## Equus caballus ATP2B4 (Calcium-transporting ATPase)

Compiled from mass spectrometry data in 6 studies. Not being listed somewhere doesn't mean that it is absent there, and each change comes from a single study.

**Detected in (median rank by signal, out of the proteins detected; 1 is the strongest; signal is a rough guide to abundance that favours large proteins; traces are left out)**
- myofibroblasts  no. 380 of 3200 (1 study)
- right ventricle  no. 1100 of 4600 (1 study)
- superficial digital flexor tendon  no. 1200 of 4600 (1 study)
- articular cartilage  no. 1000 of 3000 (1 study)
- deep digital flexor tendon  no. 1200 of 3900 (1 study)
- common digital extensor tendon  no. 1200 of 3800 (1 study)
- right atrium  no. 1500 of 3900 (2 studies, 1000 to 2000)
- left ventricle  no. 1500 of 3600 (2 studies, 1100 to 1800)
- left atrium  no. 1600 of 3100 (3 studies, 1100 to 2000)